**Protein NTM1-like 9 (NTL9) in Arabidopsis thaliana**

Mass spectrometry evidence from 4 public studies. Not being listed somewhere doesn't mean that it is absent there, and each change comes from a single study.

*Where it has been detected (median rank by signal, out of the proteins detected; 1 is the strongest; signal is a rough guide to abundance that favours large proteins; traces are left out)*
• seedling	rank 3200 of 5800 (1 study)
• root	rank 3200 of 4800 (1 study)
• seed	rank 4900 of 7800 (1 study)

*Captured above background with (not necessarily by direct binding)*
• streptavidin pull-downs of biotinylated proteins from 4-day-old Arabidopsis thaliana seedlings; PNET1-TurboID pull-down vs wild type: quantified only in PNET1-TurboID (n=2)